DUF2135 domain-containing protein (PA4487) in Pseudomonas aeruginosa

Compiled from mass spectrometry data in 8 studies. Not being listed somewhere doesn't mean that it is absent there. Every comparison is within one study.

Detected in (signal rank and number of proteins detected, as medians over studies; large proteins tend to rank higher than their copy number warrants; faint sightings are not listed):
* cultured cells (Pseudomonas aeruginosa with Pseudomonas phage phiKZ) [no. 1600 of 3300 (1 study)]
* cultured cells [no. 1800 of 3300 (7 studies, 1200 to 2500)]
* intracellular in epithelial cells (Pseudomonas aeruginosa with Homo sapiens) [no. 2400 of 4200 (1 study)]

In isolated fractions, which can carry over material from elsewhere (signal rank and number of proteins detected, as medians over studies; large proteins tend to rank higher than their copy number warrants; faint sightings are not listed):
* cultured cells, extracellular vesicles [no. 480 of 1800 (1 study)]

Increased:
* hydrogen peroxide (2 h) vs untreated 2 h control, in Pseudomonas aeruginosa clinical isolate LESB58 grown in cation-adjusted Mueller-Hinton broth: 2.3x (n=4)
* carbenicillin (4 h) vs untreated 4 h control, in Pseudomonas aeruginosa clinical isolate LESB58 grown in cation-adjusted Mueller-Hinton broth: 9.8x (n=4)
* carbenicillin (4 h) vs untreated 4 h control, in Pseudomonas aeruginosa clinical isolate LESlike1 grown in cation-adjusted Mueller-Hinton broth: 6.3x (n=4)